## Arabidopsis thaliana At5g18200, ADP-glucose phosphorylase

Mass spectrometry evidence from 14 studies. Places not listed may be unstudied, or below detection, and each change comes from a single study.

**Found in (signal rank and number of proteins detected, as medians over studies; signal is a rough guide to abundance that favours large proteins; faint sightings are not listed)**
root — rank 3000 of 7100 (4 studies, 2300 to 4100)
whole plant — rank 4200 of 10000 (1 study)
cell suspension culture — rank 3300 of 4800 (1 study)
seedling — rank 3700 of 6100 (5 studies, 2300 to 4000)
seed — rank 4800 of 7800 (1 study)

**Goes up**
seeds of Arabidopsis thaliana accession Cvi-0 vs seeds of Arabidopsis thaliana accession Col-0; Cvi-0 vs Col-0, imbibed seeds, monosomal fraction: 2x (n=3)
Arabidopsis thaliana Col-0 plants; nitrogen starvation vs control with nitrogen: 2.5x (n=4)
Arabidopsis thaliana plants; nitrogen starvation vs control with nitrogen, in atg5 knockout: 2.6x (n=4)
Arabidopsis thaliana plants; nitrogen starvation vs control with nitrogen, in atg7 knockout: 2.4x (n=4)
Arabidopsis thaliana plants; nitrogen starvation vs control with nitrogen, in atg8 nine-gene mutant: 3.1x (n=4)